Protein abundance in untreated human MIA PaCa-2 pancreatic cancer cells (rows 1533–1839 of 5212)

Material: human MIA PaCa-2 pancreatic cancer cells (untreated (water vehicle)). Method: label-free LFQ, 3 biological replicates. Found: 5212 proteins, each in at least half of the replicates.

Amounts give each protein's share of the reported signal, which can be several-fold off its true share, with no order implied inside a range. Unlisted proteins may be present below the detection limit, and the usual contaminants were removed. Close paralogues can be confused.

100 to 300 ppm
Gene	Accession	Name
AASDHPPT	Q9NRN7	L-aminoadipate-semialdehyde dehydrogenase-phosphopantetheinyl transferase
ABHD11	Q8NFV4	sn-1-specific diacylglycerol lipase ABHD11
ACAD9	Q9H845	Complex I assembly factor ACAD9, mitochondrial
ACADSB	P45954	Short/branched chain specific acyl-CoA dehydrogenase, mitochondrial
ACIN1	Q9UKV3	Apoptotic chromatin condensation inducer in the nucleus
AGPS	O00116	Alkyldihydroxyacetonephosphate synthase, peroxisomal
ALDH16A1	Q8IZ83	Aldehyde dehydrogenase family 16 member A1
ALDH4A1	P30038	Delta-1-pyrroline-5-carboxylate dehydrogenase, mitochondrial
APEH	P13798	Acylamino-acid-releasing enzyme
ATG3	Q9NT62	Ubiquitin-like-conjugating enzyme ATG3
ATP6V1F	Q16864	V-type proton ATPase subunit F
CALD1	Q05682	Caldesmon
CARHSP1	Q9Y2V2	Calcium-regulated heat-stable protein 1
CASP8	Q14790	Caspase-8
CHMP1A	Q9HD42	Charged multivesicular body protein 1a
CKMT1A	P12532	Creatine kinase U-type, mitochondrial
COASY	Q13057	Bifunctional coenzyme A synthase
CORO1B	Q9BR76	Coronin-1B
COX6A1	P12074	Cytochrome c oxidase subunit 6A1, mitochondrial
CTSA	P10619	Lysosomal protective protein
CUL4B	Q13620	Cullin-4B
CYB5A	P00167	Cytochrome b5
CYBA	P13498	Cytochrome b-245 light chain
CYFIP1	Q7L576	Cytoplasmic FMR1-interacting protein 1
DCAF13	Q9NV06	DDB1- and CUL4-associated factor 13
DDX42	Q86XP3	ATP-dependent RNA helicase DDX42
DDX56	Q9NY93	Probable ATP-dependent RNA helicase DDX56
DHCR7	Q9UBM7	7-dehydrocholesterol reductase
DHRS4	Q9BTZ2	Dehydrogenase/reductase SDR family member 4
DNAJC9	Q8WXX5	DnaJ homolog subfamily C member 9
DPYSL2	Q16555	Dihydropyrimidinase-related protein 2
DST	Q03001	Dystonin
DYNC1LI1	Q9Y6G9	Cytoplasmic dynein 1 light intermediate chain 1
ECI1	P42126	Enoyl-CoA delta isomerase 1, mitochondrial
ECPAS	Q5VYK3	Proteasome adapter and scaffold protein ECM29
EIF4G2	P78344	Eukaryotic translation initiation factor 4 gamma 2
FKBP2	P26885	Peptidyl-prolyl cis-trans isomerase FKBP2
GAA	P10253	Lysosomal alpha-glucosidase
GCLM	P48507	Glutamate--cysteine ligase regulatory subunit
GDI1	P31150	Rab GDP dissociation inhibitor alpha
GFM1	Q96RP9	Elongation factor G, mitochondrial
GPS1	Q13098	COP9 signalosome complex subunit 1
GSTM1	P09488	Glutathione S-transferase Mu 1
HIBCH	Q6NVY1	3-hydroxyisobutyryl-CoA hydrolase, mitochondrial
HSBP1	O75506	Heat shock factor-binding protein 1
ILK	Q13418	Scaffold protein ILK
IMPDH1	P20839	Inosine-5'-monophosphate dehydrogenase 1
ITGA3	P26006	Integrin alpha-3
ITGA6	P23229	Integrin alpha-6
KIF11	P52732	Kinesin-like protein KIF11
KLC1	Q07866	Kinesin light chain 1
KPNA6	O60684	Importin subunit alpha-7
MMS19	Q96T76	MMS19 nucleotide excision repair protein homolog
MRPL37	Q9BZE1	Large ribosomal subunit protein mL37
MYCBP	Q99417	c-Myc-binding protein
MYH14	Q7Z406	Myosin-14
NCAPD2	Q15021	Condensin complex subunit 1
NCKAP1	Q9Y2A7	Nck-associated protein 1
NDUFS2	O75306	NADH dehydrogenase [ubiquinone] iron-sulfur protein 2, mitochondrial
NDUFV1	P49821	NADH dehydrogenase [ubiquinone] flavoprotein 1, mitochondrial
NHERF1	O14745	Na(+)/H(+) exchange regulatory cofactor NHE-RF1
NLE1	Q9NVX2	Notchless protein homolog 1
NLN	Q9BYT8	Neurolysin, mitochondrial
NRBP1	Q9UHY1	Nuclear receptor-binding protein
NUDCD3	Q8IVD9	NudC domain-containing protein 3
NUDT19	A8MXV4	Acyl-coenzyme A diphosphatase NUDT19
OSBP	P22059	Oxysterol-binding protein 1
PCK2	Q16822	Phosphoenolpyruvate carboxykinase [GTP], mitochondrial
PDCL3	Q9H2J4	Phosducin-like protein 3
PNN	Q9H307	Pinin
PNPT1	Q8TCS8	Polyribonucleotide nucleotidyltransferase 1, mitochondrial
POLR1C	O15160	DNA-directed RNA polymerases I and III subunit RPAC1
POLR2B	P30876	DNA-directed RNA polymerase II subunit RPB2
POP1	Q99575	Ribonucleases P/MRP protein subunit POP1
PPP6C	O00743	Serine/threonine-protein phosphatase 6 catalytic subunit
PRRC2A	P48634	Protein PRRC2A
QDPR	P09417	Dihydropteridine reductase
RAB13	P51153	Ras-related protein Rab-13
RAB21	Q9UL25	Ras-related protein Rab-21
RAD23A	P54725	UV excision repair protein RAD23 homolog A
RALB	P11234	Ras-related protein Ral-B
RANBP2	P49792	E3 SUMO-protein ligase RanBP2
RANBP3	Q9H6Z4	Ran-binding protein 3
RBM28	Q9NW13	RNA-binding protein 28
RBM4	Q9BWF3	RNA-binding protein 4
RFC3	P40938	Replication factor C subunit 3
RHEB	Q15382	GTP-binding protein Rheb
RIDA	P52758	2-iminobutanoate/2-iminopropanoate deaminase
RPA2	P15927	Replication protein A 32 kDa subunit
RRP12	Q5JTH9	RRP12-like protein
RRP1B	Q14684	Ribosomal RNA processing protein 1 homolog B
RRP9	O43818	U3 small nucleolar RNA-interacting protein 2
RUFY1	Q96T51	RUN and FYVE domain-containing protein 1
SEC23IP	Q9Y6Y8	SEC23-interacting protein
SEC24C	P53992	Protein transport protein Sec24C
SF3B6	Q9Y3B4	Splicing factor 3B subunit 6
SIGMAR1	Q99720	Sigma non-opioid intracellular receptor 1
SLC7A5	Q01650	Large neutral amino acids transporter small subunit 1
SMC3	Q9UQE7	Structural maintenance of chromosomes protein 3
SNRPB2	P08579	U2 small nuclear ribonucleoprotein B''
SNX12	Q9UMY4	Sorting nexin-12
SPCS2	Q15005	Signal peptidase complex subunit 2
SPTBN1	Q01082	Spectrin beta chain, non-erythrocytic 1
SPTLC1	O15269	Serine palmitoyltransferase 1
STT3A	P46977	Dolichyl-diphosphooligosaccharide--protein glycosyltransferase subunit STT3A
STX4	Q12846	Syntaxin-4
TAF15	Q92804	TATA-binding protein-associated factor 2N
TBCE	Q15813	Tubulin-specific chaperone E
TBL1XR1	Q9BZK7	F-box-like/WD repeat-containing protein TBL1XR1
TIMM8A	O60220	Mitochondrial import inner membrane translocase subunit Tim8 A
TMEM205	Q6UW68	Transmembrane protein 205
TMEM256	Q8N2U0	Transmembrane protein 256
TMX3	Q96JJ7	Protein disulfide-isomerase TMX3
TSR1	Q2NL82	Pre-rRNA-processing protein TSR1 homolog
TWF2	Q6IBS0	Twinfilin-2
TXN2	Q99757	Thioredoxin, mitochondrial
TXNDC9	O14530	Thioredoxin domain-containing protein 9
UBLCP1	Q8WVY7	Ubiquitin-like domain-containing CTD phosphatase 1
UBQLN4	Q9NRR5	Ubiquilin-4
UBTF	P17480	Nucleolar transcription factor 1
UHRF1	Q96T88	E3 ubiquitin-protein ligase UHRF1
USP10	Q14694	Ubiquitin carboxyl-terminal hydrolase 10
USP7	Q93009	Ubiquitin carboxyl-terminal hydrolase 7
VAPB	O95292	Vesicle-associated membrane protein-associated protein B/C
VMA21	Q3ZAQ7	Vacuolar ATPase assembly integral membrane protein VMA21
WBP11	Q9Y2W2	WW domain-binding protein 11
WDR26	Q9H7D7	WD repeat-containing protein 26
YKT6	O15498	Synaptobrevin homolog YKT6
YTHDF2	Q9Y5A9	YTH domain-containing family protein 2
ZNF326	Q5BKZ1	DBIRD complex subunit ZNF326
ZNF638	Q14966	Zinc finger protein 638
ZNF787	Q6DD87	Zinc finger protein 787

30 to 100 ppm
Gene	Accession	Name
ABRACL	Q9P1F3	Costars family protein ABRACL
ACADM	P11310	Medium-chain specific acyl-CoA dehydrogenase, mitochondrial
ACTR1B	P42025	Beta-centractin
ACY1	Q03154	Aminoacylase-1
ADRM1	Q16186	Proteasomal ubiquitin receptor ADRM1
ANKZF1	Q9H8Y5	tRNA endonuclease ANKZF1
ASAP2	O43150	Arf-GAP with SH3 domain, ANK repeat and PH domain-containing protein 2
BOP1	Q14137	Ribosome biogenesis protein BOP1
BRCC3	P46736	Lys-63-specific deubiquitinase BRCC36
C11orf98	E9PRG8	Uncharacterized protein C11orf98
C12orf57	Q99622	Protein C10
CAB39	Q9Y376	Calcium-binding protein 39
CCDC124	Q96CT7	Coiled-coil domain-containing protein 124
CCDC43	Q96MW1	Coiled-coil domain-containing protein 43
CCNB1	P14635	G2/mitotic-specific cyclin-B1
CD2BP2	O95400	CD2 antigen cytoplasmic tail-binding protein 2
CDK13	Q14004	Cyclin-dependent kinase 13
CHMP4A	Q9BY43	Charged multivesicular body protein 4a
CIAO2B	Q9Y3D0	Cytosolic iron-sulfur assembly component 2B
CKAP4	Q07065	Cytoskeleton-associated protein 4
CLPP	Q16740	ATP-dependent Clp protease proteolytic subunit, mitochondrial
CNPY3	Q9BT09	Protein canopy homolog 3
COIL	P38432	Coilin
COPS5	Q92905	COP9 signalosome complex subunit 5
COQ9	O75208	Ubiquinone biosynthesis protein COQ9, mitochondrial
CORO7	P57737	Coronin-7
CSNK1A1/CSNK1A1L	P48729	Casein kinase I isoform alpha
CSTF2	P33240	Cleavage stimulation factor subunit 2
CSTF2T	Q9H0L4	Cleavage stimulation factor subunit 2 tau variant
CTBP1	Q13363	C-terminal-binding protein 1
CTBP2	P56545	C-terminal-binding protein 2
CTNND1	O60716	Catenin delta-1
CUL5	Q93034	Cullin-5
CWC27	Q6UX04	Spliceosome-associated protein CWC27 homolog
CZIB	Q9NWV4	CXXC motif containing zinc binding protein
DDRGK1	Q96HY6	DDRGK domain-containing protein 1
DIS3	Q9Y2L1	Exosome complex exonuclease RRP44
DNAJB11	Q9UBS4	DnaJ homolog subfamily B member 11
DNAJC2	Q99543	DnaJ homolog subfamily C member 2
DPM3	Q9P2X0	Dolichol-phosphate mannosyltransferase subunit 3
DUSP3	P51452	Dual specificity protein phosphatase 3
ECE1	P42892	Endothelin-converting enzyme 1
EIF2B3	Q9NR50	Translation initiation factor eIF2B subunit gamma
EMC1	Q8N766	ER membrane protein complex subunit 1
EPS8L2	Q9H6S3	Epidermal growth factor receptor kinase substrate 8-like protein 2
ERLIN1	O75477	Erlin-1
ERRFI1	Q9UJM3	ERBB receptor feedback inhibitor 1
ESYT2	A0FGR8	Extended synaptotagmin-2
EXOSC4	Q9NPD3	Exosome complex component RRP41
FAHD2A/FAHD2B	Q96GK7	Oxaloacetate tautomerase FAHD2A, mitochondrial
FAM98A	Q8NCA5	Protein FAM98A
FAM98B	Q52LJ0	Protein FAM98B
FDXR	P22570	NADPH:adrenodoxin oxidoreductase, mitochondrial
FHL2	Q14192	Four and a half LIM domains protein 2
FKBP8	Q14318	Peptidyl-prolyl cis-trans isomerase FKBP8
FLYWCH2	Q96CP2	FLYWCH family member 2
GATAD2A	Q86YP4	Transcriptional repressor p66-alpha
GFPT1	Q06210	Glutamine--fructose-6-phosphate aminotransferase [isomerizing] 1
GPKOW	Q92917	G-patch domain and KOW motifs-containing protein
HAGH	Q16775	Hydroxyacylglutathione hydrolase, mitochondrial
HBS1L	Q9Y450	HBS1-like protein
HEXIM1	O94992	Protein HEXIM1
HGH1	Q9BTY7	Protein HGH1 homolog
HMGCL	P35914	Hydroxymethylglutaryl-CoA lyase, mitochondrial
HMGCS1	Q01581	Hydroxymethylglutaryl-CoA synthase, cytoplasmic
HSPA14	Q0VDF9	Heat shock 70 kDa protein 14
IGBP1	P78318	Immunoglobulin-binding protein 1
ILKAP	Q9H0C8	Integrin-linked kinase-associated serine/threonine phosphatase 2C
INF2	Q27J81	Inverted formin-2
KRR1	Q13601	KRR1 small subunit processome component homolog
LEO1	Q8WVC0	RNA polymerase-associated protein LEO1
LSM2	Q9Y333	U6 snRNA-associated Sm-like protein LSm2
LSM7	Q9UK45	U6 snRNA-associated Sm-like protein LSm7
LSM8	O95777	U6 snRNA-associated Sm-like protein LSm8
MAP2K3	P46734	Dual specificity mitogen-activated protein kinase kinase 3
MAVS	Q7Z434	Mitochondrial antiviral-signaling protein
MLEC	Q14165	Malectin
MLF2	Q15773	Myeloid leukemia factor 2
MMADHC	Q9H3L0	Cobalamin trafficking protein CblD
MRPL27	Q9P0M9	Large ribosomal subunit protein bL27m
MRPL3	P09001	Large ribosomal subunit protein uL3m
MRPL47	Q9HD33	Large ribosomal subunit protein uL29m
MRPL49	Q13405	Large ribosomal subunit protein mL49
MYG1	Q9HB07	MYG1 exonuclease
NAT10	Q9H0A0	RNA cytidine acetyltransferase
NCAPG	Q9BPX3	Condensin complex subunit 3
NCLN	Q969V3	BOS complex subunit NCLN
NDUFA6	P56556	NADH dehydrogenase [ubiquinone] 1 alpha subcomplex subunit 6
NDUFS1	P28331	NADH-ubiquinone oxidoreductase 75 kDa subunit, mitochondrial
NDUFS3	O75489	NADH dehydrogenase [ubiquinone] iron-sulfur protein 3, mitochondrial
NENF	Q9UMX5	Neudesin
NPEPL1	Q8NDH3	Probable aminopeptidase NPEPL1
NTPCR	Q9BSD7	Cancer-related nucleoside-triphosphatase
NUCB2	P80303	Nucleobindin-2
NUCKS1	Q9H1E3	Nuclear ubiquitous casein and cyclin-dependent kinase substrate 1
NUDT1	P36639	Oxidized purine nucleoside triphosphate hydrolase
NUMA1	Q14980	Nuclear mitotic apparatus protein 1
NUP214	P35658	Nuclear pore complex protein Nup214
NUP50	Q9UKX7	Nuclear pore complex protein Nup50
OGT	O15294	UDP-N-acetylglucosamine--peptide N-acetylglucosaminyltransferase 110 kDa subunit
OPTN	Q96CV9	Optineurin
OSBPL11	Q9BXB4	Oxysterol-binding protein-related protein 11
OXA1L	Q15070	Mitochondrial inner membrane protein OXA1L
P4HA2	O15460	Prolyl 4-hydroxylase subunit alpha-2
PACSIN2	Q9UNF0	Protein kinase C and casein kinase substrate in neurons protein 2
PDCD10	Q9BUL8	Programmed cell death protein 10
PDCD11	Q14690	Protein RRP5 homolog
PDLIM1	O00151	PDZ and LIM domain protein 1
PDS5A	Q29RF7	Sister chromatid cohesion protein PDS5 homolog A
PDXK	O00764	Pyridoxal kinase
PHGDH	O43175	D-3-phosphoglycerate dehydrogenase
PLPP1	O14494	Phospholipid phosphatase 1
PPAT	Q06203	Amidophosphoribosyltransferase
PPME1	Q9Y570	Protein phosphatase methylesterase 1
PPOX	P50336	Protoporphyrinogen oxidase
PPP1R12A	O14974	Protein phosphatase 1 regulatory subunit 12A
PPP1R7	Q15435	Protein phosphatase 1 regulatory subunit 7
PRKAR2A	P13861	cAMP-dependent protein kinase type II-alpha regulatory subunit
PRPF3	O43395	U4/U6 small nuclear ribonucleoprotein Prp3
PSMG1	O95456	Proteasome assembly chaperone 1
PTPN11	Q06124	Tyrosine-protein phosphatase non-receptor type 11
PWP1	Q13610	Periodic tryptophan protein 1 homolog
RAB18	Q9NP72	Ras-related protein Rab-18
RAB3D	O95716	Ras-related protein Rab-3D
RAB3GAP2	Q9H2M9	Rab3 GTPase-activating protein non-catalytic subunit
RAP1GDS1	P52306	Rap1 GTPase-GDP dissociation stimulator 1
RBM17	Q96I25	Splicing factor 45
RFC1	P35251	Replication factor C subunit 1
RFC2	P35250	Replication factor C subunit 2
RNASEH2A	O75792	Ribonuclease H2 subunit A
RPL26L1	Q9UNX3	Ribosomal protein uL24-like
RPS6KA4	O75676	Ribosomal protein S6 kinase alpha-4
RSBN1L	Q6PCB5	Lysine-specific demethylase RSBN1L
SAFB2	Q14151	Scaffold attachment factor B2
SAMHD1	Q9Y3Z3	Deoxynucleoside triphosphate triphosphohydrolase SAMHD1
SAMM50	Q9Y512	Sorting and assembly machinery component 50 homolog
SCAMP4	Q969E2	Secretory carrier-associated membrane protein 4
SDF2	Q99470	Stromal cell-derived factor 2
SDHC	Q99643	Succinate dehydrogenase cytochrome b560 subunit, mitochondrial
SEC16A	O15027	Protein transport protein Sec16A
SEC23B	Q15437	Protein transport protein Sec23B
SETX	Q7Z333	Probable helicase senataxin
SLC1A5	Q15758	Neutral amino acid transporter B(0)
SLC2A1	P11166	Solute carrier family 2, facilitated glucose transporter member 1
SMC1A	Q14683	Structural maintenance of chromosomes protein 1A
SMC2	O95347	Structural maintenance of chromosomes protein 2
SMNDC1	O75940	Survival of motor neuron-related-splicing factor 30
SMU1	Q2TAY7	WD40 repeat-containing protein SMU1
SNX5	Q9Y5X3	Sorting nexin-5
SNX6	Q9UNH7	Sorting nexin-6
SRRM1	Q8IYB3	Serine/arginine repetitive matrix protein 1
SYPL1	Q16563	Synaptophysin-like protein 1
SZRD1	Q7Z422	SUZ RNA-binding domain-containing
TK1	P04183	Thymidine kinase, cytosolic
TMEM43	Q9BTV4	Transmembrane protein 43
TOR1AIP1	Q5JTV8	Torsin-1A-interacting protein 1
TP53I3	Q53FA7	Quinone oxidoreductase PIG3
TPP2	P29144	Tripeptidyl-peptidase 2
TSFM	P43897	Elongation factor Ts, mitochondrial
TSNAX	Q99598	Translin-associated protein X
UACA	Q9BZF9	Uveal autoantigen with coiled-coil domains and ankyrin repeats
UBE2A	P49459	Ubiquitin-conjugating enzyme E2 A
UBE2G1	P62253	Ubiquitin-conjugating enzyme E2 G1
USP9X	Q93008	Ubiquitin carboxyl-terminal hydrolase 9X
VAC14	Q08AM6	Protein VAC14 homolog
WDR33	Q9C0J8	pre-mRNA 3' end processing protein WDR33
WDR70	Q9NW82	WD repeat-containing protein 70
WRNIP1	Q96S55	ATPase WRNIP1
XPNPEP1	Q9NQW7	Xaa-Pro aminopeptidase 1
XPO5	Q9HAV4	Exportin-5
XRCC4	Q13426	DNA repair protein XRCC4
YY1	P25490	Transcriptional repressor protein YY1
ZFR	Q96KR1	Zinc finger RNA-binding protein
ZMPSTE24	O75844	CAAX prenyl protease 1 homolog
ZYG11B	Q9C0D3	Protein zyg-11 homolog B